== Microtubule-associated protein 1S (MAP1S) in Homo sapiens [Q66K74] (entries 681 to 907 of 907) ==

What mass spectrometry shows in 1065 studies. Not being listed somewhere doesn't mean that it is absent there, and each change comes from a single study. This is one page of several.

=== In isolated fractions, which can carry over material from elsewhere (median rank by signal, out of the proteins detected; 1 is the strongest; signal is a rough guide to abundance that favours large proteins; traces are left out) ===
• K562 cells, NP-40-soluble fraction	#1600 of 5400 (1 study)

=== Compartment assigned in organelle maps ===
• cytosol, including cytoskeleton	HCC827 cells, NCI-H322 cells

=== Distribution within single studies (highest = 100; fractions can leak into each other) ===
• HCC1143 cells 100, MDA-MB-157 cells 91, SUM149PT cells 78, BT-20 cells 72, down to MCF7 cells 50
• induced pluripotent stem cells 100, RKO cells 88, HT-29 cells 43
• BEL-1 cells cell surface 100, KOPN-8 cells cell surface 86, TOM-1 cells cell surface 78, BV-173 cells cell surface 46, down to SEM cells cell surface 25
• UT-7 cells 100, Kasumi-1 cells 100, EOL-1 cells 86, RS4;11 cells 82, down to HEL92.1.7 cells 34
• COG-LL-355h cells 100, MHH-CALL-4 cells 99, NALL-1 cells 83, COG-LL-394h cells 82, down to MOLT-17 cells 41
• COR-L24 cells 100, TT cells 64, SU.86.86 cells 28, KYSE-270 cells 27
• HUVEC 100, iPSC-derived endothelial cells 60, induced pluripotent stem cells 28
• SK-N-AS cells 100, HEK293T cells 92, Jurkat cells 76, CAL-33 cells 45
• stromal vascular fraction 100, white adipose tissue 74, adipocytes 44
• SNU-182 cells 100, PH5CH hepatocytes 75, SNU-387 cells 68, HLE cells 55, down to HuH-1 cells 25
• NCI-H2030 cells 100, SK-MEL-147 cells 62, LPS141 cells 59, SK-MEL-2 cells 58, down to Jurkat cells 15
• SW1990 cells 100, MIA PaCa-2 cells 53, Panc 10.05 cells 45, AsPC-1 cells 42, down to HPAC cells 19
• SNU-182 cells 100, PH5CH cells 75, PH5CM-LTb1 cells 73, SNU-387 cells 69, down to HuH-1 cells 25
• OVSAHO cells 100, IGROV1 cells 64, CaOV3 cells 58, SK-OV-3 cells 55, down to A2780 cells 39
• fractions of neural stem cells: nucleus 100, whole 35, cytosol 28
• fractions of MDA-MB-231 cells: small extracellular vesicles 100, blebbisomes 68, motile vesicles 60, large extracellular vesicles 41

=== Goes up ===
• PeS-9 (4 µM, 48 h) vs DMSO vehicle, in human 22Rv1 prostate cancer cells: 1.8× (n=3)
• 22Rv1 prostate cancer cells vs benign RWPE-1 cells, both in MEM, in human 22Rv1 prostate cancer cells vs human RWPE-1 benign prostate epithelial cells: 1.7× (n=3)
• 24 h after induction vs uninduced, both DMSO vehicle, in chromatin fraction of human BLaER1 cells: 1.9× (n=3)
• BT-549 triple-negative breast cancer cells vs non-tumorigenic MCF-10A cells, in human BT-549 breast cancer cells vs human MCF-10A breast epithelial cells: 1.6× (n=9)
• SARS-CoV-2 infection (24 h) vs mock, in human Calu-3 cells: 1.5× (n=3)
• day 70 vs day 0 of differentiation, in human cerebral organoids derived from stem cells: 1.4× (n=4)
• day 120 vs day 0 of differentiation, in human cerebral organoids derived from stem cells: 1.4× (n=4)
• cortical organoids (IDMA medium) vs undifferentiated iPSCs, in 10-week cortical organoids differentiated from human induced pluripotent stem cells vs human induced pluripotent stem cells (UCLiOO017-A-1 line): 1.6× (n=3)
• CSC-enriched spheroids in serum-free 3D culture vs adherent parental cells in serum-containing medium, in human HCT116 colorectal cancer cells: 4× (n=3)
• COX6B1 knockout vs wild type, in human HEK293 cells: 1.9× (n=3)
• hypoxia (1% O2, 1 week) vs normoxia (21% O2), in human HEK293 wild-type cells: 1.7× (n=3)
• HNF4A DNA-binding domain deletion vs wild type, at day 9, in hepatic progenitor cells (day 9 of differentiation) derived from human embryonic stem cells: 2.1× (n=4)
• HNF4A DNA-binding domain deletion vs wild type, at day 16, in immature hepatocytes (day 16 of differentiation) derived from human embryonic stem cells: 2.9× (n=4)
• 25 µM mitragynine (24 h) vs DMSO vehicle, in human HT-29 colorectal adenocarcinoma cells: 1.6× (n=5)
• ionizing radiation-induced senescence vs proliferating cells, in human hTERT RPE-1 retinal pigment epithelial cells: 1.7× (n=4)
• day 7 vs day 0 of differentiation, in human imBMEP-A immortalized bone marrow erythroid progenitor cells: 6× (n=8)
• Ngn2-induced neurons (18 days) vs hiPSCs, in human hiPSC-derived Ngn2-induced neurons vs human hiPSCs: 1.9× (n=2)
• 9 days of differentiation vs undifferentiated iPSCs, in human iPSC-derived NGN2-induced glial-free excitatory neurons (igNeurons) differentiated from iPSCs: 2× (n=3)
• day 40 neurons vs undifferentiated iPSCs, in human iPSC-derived NGN2-induced glial-free excitatory neurons (igNeurons) differentiated from iPSCs: 2.6× (n=3)
• iPSC 201B7 vs parental dermal fibroblasts, in human induced pluripotent stem cells 201B7 vs human dermal fibroblasts HDF1388 in culture: 2.4× (n=3)
• day 60 vs day 5 of maturation, cTnC D65A mutant, in human iPSC-derived cardiomyocytes: 1.8× (n=3)
• iPSC-derived endothelial cells (day 21) vs undifferentiated iPSCs, in human iPSC-derived endothelial cells vs human induced pluripotent stem cells: 2× (n=3)
• day 10 of neuronal differentiation vs undifferentiated iPSCs, in human KOLF2.1J iPSCs differentiated into neurons in culture: 1.6× (n=5)
• day 14 of neuronal differentiation vs undifferentiated iPSCs, in human KOLF2.1J iPSCs differentiated into neurons in culture: 1.9× (n=5)
• day 21 of neuronal differentiation vs undifferentiated iPSCs, in human KOLF2.1J iPSCs differentiated into neurons in culture: 1.8× (n=5)
• day 28 of neuronal differentiation vs undifferentiated iPSCs, in human KOLF2.1J iPSCs differentiated into neurons in culture: 1.7× (n=5)
• day 1 vs day 0 of doxycycline-induced NGN3 differentiation, in human NGN3-inducible iPSC-derived neurons (NGN3m line) differentiated in culture: 1.6× (n=3)
• day 3 vs day 0 of doxycycline-induced NGN3 differentiation, in human NGN3-inducible iPSC-derived neurons (NGN3m line) differentiated in culture: 2.2× (n=3)
• day 5 vs day 0 of doxycycline-induced NGN3 differentiation, in human NGN3-inducible iPSC-derived neurons (NGN3m line) differentiated in culture: 2.3× (n=3)
• chronic BRAF-inhibitor resistant vs parental, both DMSO-treated, in human K029A melanoma cells: 1.4× (n=3)
• lymphocyte-rich hepatocellular carcinoma vs adjacent normal tissue, in formalin-fixed paraffin-embedded liver tissue from patients with hepatocellular carcinoma: 2× (n=13)
• LNCaP prostate cancer cells vs benign RWPE-1 cells, both in MEM, in human LNCaP prostate cancer cells vs human RWPE-1 benign prostate epithelial cells: 1.8× (n=3)
• day 15 of differentiation vs day 0, wild type, in human LUHMES cells differentiated towards neurons in culture: 2.6× (n=3)
• TGF-β1 (10 days) vs untreated, in human MCF10A cells: 1.5× (n=2)
• long-term estrogen-deprived (LTED) vs parental, both serum-starved and unstimulated, in human MCF7 breast cancer cells: 1.9× (n=3)
• tamoxifen-resistant (TAMR) vs parental, both serum-starved and unstimulated, in human MCF7 breast cancer cells: 2.2× (n=3)
• long-term estrogen-deprived (LTED) cells in their own estrogen-free medium vs parental cells in normal medium, in human MCF7 breast cancer cells: 2× (n=3)
• tamoxifen-resistant (TAMR) cells with 4-hydroxytamoxifen vs parental cells in normal medium, in human MCF7 breast cancer cells: 1.8× (n=3)
• long-term estrogen deprivation vs parental regular medium, in human MCF7 breast cancer cells: 2.2× (n=3)
• palbociclib (7 days) vs DMSO, in serum-containing medium, in human MDA-MB-231 breast cancer cells: 1.4× (n=2)
• palbociclib (7 days) vs DMSO, serum-free medium for the last 24 h, in human MDA-MB-231 breast cancer cells: 1.4× (n=3)
• palbociclib (7 days) vs DMSO, in serum-free culture medium of human MDA-MB-231 breast cancer cells: 1.5× (n=3)
• MDA-MB-231 triple-negative breast cancer cells vs non-tumorigenic MCF-10A cells, in human MDA-MB-231 breast cancer cells vs human MCF-10A breast epithelial cells: 3.4× (n=9)
• pancreatoblastoma vs normal, in formalin-fixed paraffin-embedded pancreas tissue from people: 1.7× (n=9)
• pancreatic ductal adenocarcinoma vs normal, in formalin-fixed paraffin-embedded pancreas tissue from people: 2.1× (n=9)
• 5 uM brequinar (7 days) vs DMSO, in human PaTu-8902 pancreatic cancer cells: 1.7× (n=3)
• PC3 prostate cancer cells vs benign RWPE-1 cells, both in MEM, in human PC3 prostate cancer cells vs human RWPE-1 benign prostate epithelial cells: 2.5× (n=3)
• doxycycline-induced EWSR1-FLI1 knockdown vs untreated, in human RD-ES Ewing sarcoma cells with doxycycline-inducible EWSR1-FLI1 shRNA: 2× (n=3)
• day 3 vs day 0 of neuronal induction, 2D culture, in human ReNcell neural stem cells differentiated into neurons: 1.4× (n=2)
• day 8 vs day 0 of neuronal induction, 2D culture, in human ReNcell neural stem cells differentiated into neurons: 1.8× (n=2)
• day 18 vs day 0 of neuronal induction, 2D culture, in human ReNcell neural stem cells differentiated into neurons: 1.5× (n=2)
• day 8 vs day 0 of neuronal induction, 3D culture, in human ReNcell neural stem cells differentiated into neurons: 1.4× (n=2)
• differentiated vs undifferentiated, wild type, in human SH-SY5Y neuroblastoma cells: 1.7× (n=3)
• MZ1-resistant vs parental, in human SUM159 breast cancer cells: 1.8× (n=4)
• hypoxia vs normoxia, both at pH 6.4, in human SW1222 colorectal cancer cells: 1.5× (n=3)
• Semliki Forest virus infection vs mock, in human THP-1 cells: 1.6× (n=4)
• PMA-differentiated M0 macrophages vs undifferentiated THP-1 monocytes, in PMA-differentiated human THP-1 macrophages vs human THP-1 cells: 3× (n=3)
• prostratin vs untreated, in human U1 promonocytic cells latently infected with HIV-1: 1.4× (n=3)
• DON vs untreated, in human U1 promonocytic cells latently infected with HIV-1: 1.3× (n=3)
• DON plus prostratin vs untreated, in human U1 promonocytic cells latently infected with HIV-1: 1.4× (n=3)
• DON plus prostratin vs untreated, in human U937 promonocytic cells: 1.3× (n=3)
• reconditioning with whole blood vs decellularized, in tissue-engineered human veins: 2.7× (n=15)

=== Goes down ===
• HIV-1 and SARS-CoV-2 co-infection vs mock, in primary human brain astrocytes cultured from healthy cortical tissue: 1.6× (n=3)
• EBV infection (2 days) vs uninfected, in primary B cells isolated from human peripheral blood and cultured: 1.5× (n=3)
• EBV infection (4 days) vs uninfected, in primary B cells isolated from human peripheral blood and cultured: 2.3× (n=3)
• EBV infection (7 days) vs uninfected, in primary B cells isolated from human peripheral blood and cultured: 2.4× (n=3)
• EBV infection (14 days) vs uninfected, in primary B cells isolated from human peripheral blood and cultured: 2.1× (n=3)
• EBV infection (28 days) vs uninfected, in primary B cells isolated from human peripheral blood and cultured: 1.9× (n=3)
• ARDS vs healthy control, in sorted CD14++CD16- classical blood monocytes of adults: 2.4× (n=4)
• adipogenic differentiation (14 days) vs undifferentiated, in human bone marrow-derived mesenchymal stromal cells expanded in culture: 2.4× (n=5)
• 96 h after BCR stimulation vs before stimulation, in primary chronic lymphocytic leukemia B cells from peripheral blood of patients, cultured ex vivo: 1.6× (n=6)
• rosiglitazone vs solvent control, in adipocytes differentiated in culture from stromal vascular fraction cells of human subcutaneous adipose tissue: 1.5× (n=7)
• HA-tagged Orf9b expression vs mock, in TOM70 knockdown cells, in human HEK293 cells grown on galactose medium: quantified only in KD mock (n=4)
• cysteine-free medium vs complete medium (24 h), in human HEK293T cells: 2.6× (n=4)
• MG132 vs DMSO in complete medium, in human HEK293T cells: 1.8× (n=4)
• MG132 vs DMSO in cysteine-free medium, in human HEK293T cells: 1.7× (n=4)
• day 12 of hepatogenic differentiation vs day 0 undifferentiated, in human induced pluripotent stem cells undergoing hepatogenic differentiation: 1.6× (n=4)
• day 12 of HC3X differentiation vs day 0 undifferentiated, in human induced pluripotent stem cells undergoing hepatogenic differentiation: 2.2× (n=4)
• day 20 of HC3X differentiation vs day 0 undifferentiated, in human induced pluripotent stem cells undergoing hepatogenic differentiation: 2.1× (n=4)
• pro-fibrotic conditions (no bFGF, higher seeding density) vs control (bFGF), in decellularized extracellular matrix deposited by iPSC-derived cardiac fibroblasts: 2.2× (n=3)
• day 7 of differentiation vs day 0 iPSCs, in human Ff-I01 iPSCs differentiated into hepatocyte-like cells in 2D culture: 1.3× (n=3)
• day 11 of differentiation vs day 0 iPSCs, in human Ff-I01 iPSCs differentiated into hepatocyte-like cells in 2D culture: 1.3× (n=3)
• day 13 of differentiation vs day 0 iPSCs, in human Ff-I01 iPSCs differentiated into hepatocyte-like cells in 2D culture: 2× (n=3)
• day 17 of differentiation vs day 0 iPSCs, in human Ff-I01 iPSCs differentiated into hepatocyte-like cells in 2D culture: 3.1× (n=2)
• day 21 of differentiation vs day 0 iPSCs, in human Ff-I01 iPSCs differentiated into hepatocyte-like cells in 2D culture: 2.1× (n=3)
• co-culture with neural progenitor cells vs spheroids alone, in human MCF-7 breast cancer cells FACS-sorted from 3D spheroids: 1.3× (n=4)
• LPS (100 ng/ml, 4 h) vs unstimulated, in CD14+ monocytes purified from human peripheral blood and cultured 4 h in RPMI with 5% FCS: 2.1× (n=5)
• 2 days after wounding vs 1 day after wounding, in full-thickness skin biopsies from leg wounds of healthy older adults: 1.4× (n=14)
• 7 days after wounding vs 1 day after wounding, in full-thickness skin biopsies from leg wounds of healthy older adults: 1.5× (n=14)
• MVA infection (12 h) vs mock-infected (12 h), in PMA-differentiated human THP-1 macrophages: 1.4× (n=2)
• MVA infection with cytosine arabinoside (12 h) vs mock-infected (12 h), in PMA-differentiated human THP-1 macrophages: 1.3× (n=2)

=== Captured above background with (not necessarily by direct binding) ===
• RNA1.2 sense probe vs antisense probe, in lncRNA RAP-MS pull-downs from human foreskin fibroblasts lytically infected with HCMV Toledo: quantified only in RNA1.2 sense (n=2)
• RNA4.9 sense probe vs antisense probe, in lncRNA RAP-MS pull-downs from human foreskin fibroblasts lytically infected with HCMV Toledo: quantified only in RNA4.9 sense (n=2)
• CPOX-HA pull-down vs mock, in anti-HA pull-downs from human HEK293 cells: quantified only in CPOX-HA (n=4)
• RBBP5 IP vs IgG control IP, in endogenous immunoprecipitations from human HEK293T cells: quantified only in RBBP5 IP (n=3)
• APEX2-SEC16A vs APEX2 alone, in TECPR2 mutant cells, in human 293T cells expressing APEX2 alone or APEX2-tagged ER exit site components: 3× (n=4)
• APEX2-SEC24A vs APEX2 alone, in TECPR2 mutant cells, in human 293T cells expressing APEX2 alone or APEX2-tagged ER exit site components: 2.5× (n=4)
• APEX2-SEC31A vs APEX2 alone, in TECPR2 mutant cells, in human 293T cells expressing APEX2 alone or APEX2-tagged ER exit site components: 3.7× (n=4)
• nucleosome pull-down vs empty beads, in streptavidin-bead pull-downs from human HEK293T cell lysate: quantified only in nucleosome (n=3)
• chromatosome (unmodified H1.2) pull-down vs empty beads, in streptavidin-bead pull-downs from human HEK293T cell lysate: quantified only in chromatosome unmodified (n=3)
• wild-type ZFP36L1-APEX2 pull-down vs GFP-APEX2 control, in streptavidin pull-downs of APEX2-labelled proteins from human HEK293T cells expressing APEX2 fusion constructs: 2.1× (n=3)
• GFP-WDFY2 pull-down vs GFP alone, in GFP-Trap pull-downs from human hTERT-RPE1 cells stably expressing GFP-WDFY2 vs GFP-Trap pull-downs from human hTERT-RPE1 cells stably expressing GFP: quantified only in GFP-WDFY2 (n=3)
• EV RNA-tagged pull-down vs control, 3 h co-incubation, in RNA-binding protein pull-downs from human Jurkat T cells co-incubated with EVs from RBE cells: quantified only in EV RNA 3 h (n=3)
• EV RNA-tagged pull-down vs control, 5 h co-incubation, in RNA-binding protein pull-downs from human Jurkat T cells co-incubated with EVs from RBE cells: quantified only in EV RNA 5 h (n=3)
• TMEM9B-AS1 RNA pull-down vs negative control RNA pull-down, in RNA pull-downs from differentiated primary human skeletal muscle myotubes: quantified only in TMEM9B-AS1 RNA (n=3)
• YFP-PML pull-down vs wild-type control pull-down, both untreated, in anti-GFP nanobody pull-downs from nuclear extracts of human U2OS cells: 2.6× (n=4)

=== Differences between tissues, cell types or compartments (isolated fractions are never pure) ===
• embryonal carcinoma cells vs foreskin fibroblasts, in Homo sapiens: 1.6× higher (n=3)
• primary adipocytes vs stromal vascular fraction, in Homo sapiens: 2.2× lower (n=7)
• immune-enriched vs tumor-enriched cellular neighborhood, in archival FFPE triple-negative breast cancer tissue, laser-microdissected cellular neighborhoods: 3× higher (n=4)
• nucleus vs cytosol, resting cells, in Homo sapiens CD4+ T cells: 3.6× lower (n=3)
• membrane/organelle fraction vs cytosol, resting cells, in Homo sapiens CD4+ T cells: 2.9× lower (n=3)
• isolated cerebral vessels vs bulk cortical tissue, in cortical brain tissue of healthy adult humans: 3.2× lower (n=4)
• embryonic stem cells vs foreskin fibroblasts, in Homo sapiens: 1.8× higher (n=3)
• foreskin fibroblasts vs H9 embryonic stem cells, in Homo sapiens: 1.4× lower (n=3)
• nuclear vs cytoplasmic fraction, mock-infected, in Homo sapiens foreskin fibroblasts: 6.2× lower (n=3)
• immortalized HCMEC/D3 cells vs primary HBMVEC, in Homo sapiens: 1.6× lower (n=3)
• nuclear fraction vs cytoplasmic fraction, in Homo sapiens HEK293F cells: 5.8× lower (n=4)
• hepatic stellate cells vs hepatocytes, in Homo sapiens: 3.6× higher (n=3)
• HepG2 cells vs PH5CH hepatocytes, in Homo sapiens: 1.7× lower (n=3)
• HT-29 cells vs iPSCs, in Homo sapiens: 2.3× lower (n=3)
• HUVECs vs iPSCs, in Homo sapiens: 3× higher (n=3)
• neurites vs somata, wild-type ZNF804A, in Homo sapiens iPSC-derived cortical neurons: 2.6× higher (n=5)
• KURAMOCHI vs OVSAHO cells, in Homo sapiens: 2.3× lower (n=6)
• liver sinusoidal endothelial cells vs hepatocytes, in Homo sapiens: 3.2× higher (n=3)
• MoVes vs small EVs, in extracellular vesicles from human MDA-MB-231 breast cancer cells: 1.6× lower (n=3)
• nucleus vs whole cell input, in human neural stem cells: 2.4× higher (n=4)
• nucleus vs cytosol, in human neural stem cells: 3× higher (n=4)

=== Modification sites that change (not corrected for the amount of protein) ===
• K885 acetylation (Q66K74): KANSL2 knockout vs wild type, in human JJN3 multiple myeloma cells: 1.5× lower (n=4)
• S321 phosphorylation (Q66K74): vvDD-IL2 vaccinia virus infection vs mock, in human PANC-1 pancreatic carcinoma cells: 1.5× higher (n=4)
• S321 phosphorylation (Q66K74): kinase-dead DYRK1A(K188R)-SFB vs wild-type DYRK1A-SFB overexpression, in human RPE-1 retinal pigment epithelial cells: 1.4× lower (n=4)
• S472 phosphorylation (Q66K74): CT45 siRNA vs control siRNA, untreated, in human 59M ovarian cancer cells: 2.6× higher (n=4)
• S472 phosphorylation (Q66K74): 10% serum (10 min) vs untreated, in human HaCaT cells: 1.5× lower (n=4)
• S472 phosphorylation (Q66K74): Salmonella infection (30 min) vs uninfected, in human HCT116 cells: 1.7× lower (n=3)
• S472 phosphorylation (Q66K74): Salmonella infection for 2 h vs 30 min, in human HCT116 cells: 1.6× higher (n=3)
• S472 phosphorylation (Q66K74): 10% serum (10 min) vs untreated, in human MIA PaCa-2 cells: 2× lower (n=4)
• S472 phosphorylation (Q66K74): M2a (M-CSF, then IL-4 and IL-13) vs M1 (GM-CSF, then LPS and IFN-γ), in primary human monocyte-derived macrophages differentiated in vitro from blood CD14+ monocytes: 7.3× higher (n=4)
• S472 phosphorylation (Q66K74): vvDD-IL2 vaccinia virus infection vs mock, in human PANC-1 pancreatic carcinoma cells: 1.7× lower (n=4)
• S472 phosphorylation (Q66K74): MRTX1257 (72 h) vs DMSO, in human SW837 colorectal cancer cells: 1.5× higher (n=4)
• S475 phosphorylation (Q66K74): 10% serum (10 min) vs untreated, in human ML-1 cells: 2.6× lower (n=4)
• S481 phosphorylation (Q66K74): 30 min anti-IgM stimulation vs unstimulated, both with DMSO solvent, in human BL-2 Burkitt lymphoma cells: 2.2× higher (n=2)
• S546 phosphorylation (Q66K74): 10% serum (10 min) vs untreated, in human cardiac myocytes (HCM) in culture: 1.6× higher (n=4)
• S547 phosphorylation (Q66K74): 10% serum (10 min) vs untreated, in human cardiac myocytes (HCM) in culture: 99× lower (n=4)
• S547 phosphorylation (Q66K74): 10% serum (10 min) vs untreated, in human DLD-1 cells: 3.4× lower (n=4)
• S547 phosphorylation (Q66K74): MRTX1257 (24 h) vs DMSO, in human NCI-H358 lung cancer cells: 1.4× higher (n=4)
• S547 phosphorylation (Q66K74): vvDD-IL2 vaccinia virus infection vs mock, in human PANC-1 pancreatic carcinoma cells: 2.1× lower (n=4)
• S582 phosphorylation (Q66K74): LB-100 (4 µM, 12 h) vs untreated, in human SW-480 colorectal adenocarcinoma cells: 2.3× higher (n=4)
• S592 phosphorylation (Q66K74): 10% serum (10 min) vs untreated, in human cardiac myocytes (HCM) in culture: 2× lower (n=4)
• S600 phosphorylation (Q66K74): lipid-tethered Siglec-9 glycopolypeptide vs vehicle, both with LPS for 5 min, in CMAS knockout THP-1 macrophages stimulated with LPS: 1.8× higher (n=3)
• S632 and/or S643 phosphorylation (Q66K74): 2 µM rosiglitazone vs solvent control, in differentiated human SGBS adipocytes at day 12: 11× lower (n=4)
• S640 phosphorylation (Q66K74): USP7 inhibitor (4 h) vs untreated, in human retinal pigment epithelial cells: 1.3× lower (n=2)
• S640 phosphorylation (Q66K74): okadaic acid vs untreated, in human retinal pigment epithelial cells: 1.4× lower (n=3)
• S640 phosphorylation (Q66K74): kinase-dead DYRK1A(K188R)-SFB vs wild-type DYRK1A-SFB overexpression, in human RPE-1 retinal pigment epithelial cells: 1.3× lower (n=4)
• S643 phosphorylation (Q66K74): 10% serum (10 min) vs untreated, in human MIA PaCa-2 cells: 23× lower (n=4)
• S643 phosphorylation (Q66K74): additional 10% serum (10 min) vs untreated, in human SU-DHL-4 cells: 6.7× lower (n=4)
• S655 phosphorylation (Q66K74): CT45 siRNA vs control siRNA, carboplatin, in human 59M ovarian cancer cells: 3× higher (n=4)
• S655 phosphorylation (Q66K74): SARS-CoV-2 infection (24 h) vs mock, in human A549-ACE2 cells: 2× lower (n=3)
• S655 phosphorylation (Q66K74): activation for 6 h vs unstimulated, in human Jurkat T cells: 2.2× lower (n=3)
• S655 phosphorylation (Q66K74): cisplatin for 24 h vs untreated, V5-CT45 cells, in human OVCAR5 ovarian cancer cells: 2.2× higher (n=4)
• S655 phosphorylation (Q66K74): okadaic acid vs untreated, in human retinal pigment epithelial cells: 1.8× higher (n=3)
• S655 phosphorylation (Q66K74): ETC-159 (56 h) vs vehicle, in orthotopic xenograft tumours of human HPAF-II pancreatic cancer cells in NSG mice: 2.6× lower (n=5)
• S657 phosphorylation (Q66K74): CT45 siRNA vs control siRNA, carboplatin, in human 59M ovarian cancer cells: 2.9× higher (n=4)
• S657 phosphorylation (Q66K74): SARS-CoV-2 infection (24 h) vs mock, in human A549-ACE2 cells: 1.8× lower (n=3)
• S657 phosphorylation (Q66K74): doxycycline-induced KRAS G12D vs vehicle, in human iPSC-derived alveolar epithelial type 2 cells carrying doxycycline-inducible KRAS G12D: 1.4× lower (n=4)
• S657 phosphorylation (Q66K74): activation for 6 h vs unstimulated, in human Jurkat T cells: 1.9× lower (n=3)
• S657 phosphorylation (Q66K74): vvDD-IL2 vaccinia virus infection vs mock, in human PANC-1 pancreatic carcinoma cells: 1.5× lower (n=4)
• S657 phosphorylation (Q66K74): okadaic acid vs untreated, in human retinal pigment epithelial cells: 2.7× lower (n=3)
• S657 phosphorylation (Q66K74): differentiated adipocytes (solvent) vs preadipocytes, in differentiated human SGBS adipocytes at day 12 vs human SGBS preadipocytes: quantified only in preadipocytes (n=4)
• S657 phosphorylation (Q66K74): 8 days vs 0 min of differentiation, in human pluripotent stem cells differentiating into cerebral organoids: 1.5× higher (n=4)
• S657 phosphorylation (Q66K74): ETC-159 (56 h) vs vehicle, in orthotopic xenograft tumours of human HPAF-II pancreatic cancer cells in NSG mice: 2.4× lower (n=5)
• S729 phosphorylation (Q66K74): 10% serum (10 min) vs untreated, in human cardiac myocytes (HCM) in culture: 5.7× lower (n=4)
• S729 phosphorylation (Q66K74): DYRK1B-SFB overexpression (doxycycline, 36 h) vs DYRK1B control line, in human RPE1 epithelial cells: 2.6× lower (n=2)
• S729 phosphorylation (Q66K74): 2 µM rosiglitazone vs solvent control, in differentiated human SGBS adipocytes at day 12: 3.8× lower (n=4)
• S729 phosphorylation (Q66K74): differentiated adipocytes (solvent) vs preadipocytes, in differentiated human SGBS adipocytes at day 12 vs human SGBS preadipocytes: 2.5× higher (n=4)
• S731 phosphorylation (Q66K74): 10% serum (10 min) vs untreated, in human BT-474 cells: 1.9× lower (n=4)
• S731 phosphorylation (Q66K74): 10% serum (10 min) vs untreated, in human cardiac myocytes (HCM) in culture: 3.7× lower (n=4)
• S731 phosphorylation (Q66K74): MRTX1257 (24 h) vs DMSO, in human NCI-H358 lung cancer cells: 1.3× higher (n=4)
• S731 phosphorylation (Q66K74): Salmonella infection (30 min) vs uninfected, in human HCT116 cells: 2.4× lower (n=3)
• S731 phosphorylation (Q66K74): Salmonella infection for 2 h vs 30 min, in human HCT116 cells: 1.8× higher (n=3)
• S731 phosphorylation (Q66K74): calcium ionophore-derived EVs (30 min) vs PBS, in human HMEC-1 microvascular endothelial cells: 3.5× lower (n=3)
• S731 phosphorylation (Q66K74): FGF4 (1 h) vs untreated, in human MCF-7 breast cancer cells: 2.1× lower (n=3)
• S731 phosphorylation (Q66K74): 10% serum (10 min) vs untreated, in human ML-1 cells: 1.8× lower (n=4)
• S731 phosphorylation (Q66K74): differentiated adipocytes (solvent) vs preadipocytes, in differentiated human SGBS adipocytes at day 12 vs human SGBS preadipocytes: 1.6× higher (n=4)
• S731 phosphorylation (Q66K74): SCF (30 min) vs untreated, in human skin-derived mast cells cultured from skin: 1.8× lower (n=3)
• S731 phosphorylation (Q66K74): SCF (30 min) vs untreated, in human skin-derived mast cells cultured from foreskin tissue: 1.8× lower (n=3)
• S731 phosphorylation (Q66K74): hypoxia and glucose deprivation vs normoxia and glucose-replete, in human T24 bladder cancer cells: 2× higher (n=3)
• S731 phosphorylation (Q66K74): lipid-tethered Siglec-9 glycopolypeptide vs vehicle, both with LPS for 5 min, in CMAS knockout THP-1 macrophages stimulated with LPS: 1.8× lower (n=3)
• S741 phosphorylation (Q66K74): Salmonella infection (30 min) vs uninfected, in human HCT116 cells: 4.9× higher (n=3)
• S741 phosphorylation (Q66K74): Salmonella infection (2 h) vs uninfected, in human HCT116 cells: 4.2× higher (n=3)
• S741 phosphorylation (Q66K74): cisplatin for 24 h vs untreated, V5-CT45 cells, in human OVCAR5 ovarian cancer cells: 2.4× higher (n=4)
• S741 phosphorylation (Q66K74): lipid-tethered Siglec-9 glycopolypeptide vs vehicle, both with LPS for 5 min, in CMAS knockout THP-1 macrophages stimulated with LPS: 1.4× higher (n=3)
• S759 phosphorylation (Q66K74): monkeypox virus infection (24 h) vs mock, in human foreskin fibroblast HFF-1 cells: 1.6× higher (n=5)
• S759 phosphorylation (Q66K74): 500 nM HSND80 (24 h) vs DMSO, in human MDA-MB-231 breast cancer cells: 1.6× lower (n=4)
• S759 phosphorylation (Q66K74): 2 µM rosiglitazone vs solvent control, in differentiated human SGBS adipocytes at day 12: 2× lower (n=4)
• S762 phosphorylation (Q66K74): monkeypox virus infection (24 h) vs mock, in human foreskin fibroblast HFF-1 cells: 2.4× higher (n=5)
• S860 phosphorylation (Q66K74): 1 day vs 0 min of differentiation, in human pluripotent stem cells differentiating into cerebral organoids: 1.5× higher (n=4)
• S860 phosphorylation (Q66K74): 4 days vs 0 min of differentiation, in human pluripotent stem cells differentiating into cerebral organoids: 2.1× higher (n=4)
• S860 phosphorylation (Q66K74): 8 days vs 0 min of differentiation, in human pluripotent stem cells differentiating into cerebral organoids: 2.3× higher (n=4)
• S871 phosphorylation (Q66K74): 1 day vs 0 min of differentiation, in human pluripotent stem cells differentiating into cerebral organoids: 1.5× higher (n=4)
• S871 phosphorylation (Q66K74): 8 days vs 0 min of differentiation, in human pluripotent stem cells differentiating into cerebral organoids: 1.8× higher (n=4)
• S900 phosphorylation (Q66K74): 30 min anti-IgM stimulation vs unstimulated, both with DMSO solvent, in human BL-2 Burkitt lymphoma cells: 2.1× higher (n=2)
• S900 phosphorylation (Q66K74): Prostetin (250 nM, 1 h) vs DMSO, both stimulated with bFGF, in human D425 medulloblastoma cells: 1.4× lower (n=3)
• S939 phosphorylation (Q66K74): 10% serum (10 min) vs untreated, in human DLD-1 cells: 28× higher (n=4)
• T638 phosphorylation (Q66K74): CRP-XL (10 µg/ml, 5 min) vs resting, in washed blood platelets from healthy adult volunteers: 1.3× lower (n=5)
• T638 phosphorylation (Q66K74): okadaic acid vs untreated, in human retinal pigment epithelial cells: 1.4× lower (n=3)
• T638 phosphorylation (Q66K74): kinase-dead DYRK1A(K188R)-SFB vs wild-type DYRK1A-SFB overexpression, in human RPE-1 retinal pigment epithelial cells: 1.4× lower (n=4)
• T638 and/or S640 phosphorylation (Q66K74): hypoxia and glucose deprivation vs normoxia and glucose-replete, in human 5637 bladder cancer cells: 1.7× higher (n=3)
• T638 and/or S640 phosphorylation (Q66K74): activation for 6 h vs unstimulated, in human Jurkat T cells: 1.9× lower (n=3)
• T638 and/or S640 phosphorylation (Q66K74): 2 µM rosiglitazone vs solvent control, in differentiated human SGBS adipocytes at day 12: 20× lower (n=4)
• T638 and/or S640 phosphorylation (Q66K74): differentiated adipocytes (solvent) vs preadipocytes, in differentiated human SGBS adipocytes at day 12 vs human SGBS preadipocytes: 11× higher (n=4)